Title: Oryza sativa Os04g0531900 – OSJNBa0081C01.20 protein [Q7X8W6]

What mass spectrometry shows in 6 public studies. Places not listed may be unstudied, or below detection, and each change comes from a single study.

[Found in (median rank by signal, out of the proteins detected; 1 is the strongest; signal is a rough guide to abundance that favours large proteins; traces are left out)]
seedling: rank 1400 of 4200 (1 study)
shoot (Oryza sativa with Rhizoctonia solani): rank 1400 of 4300 (1 study)
shoot: rank 1400 of 4300 (1 study)
leaf: rank 2000 of 7700 (4 studies, 1200 to 7000)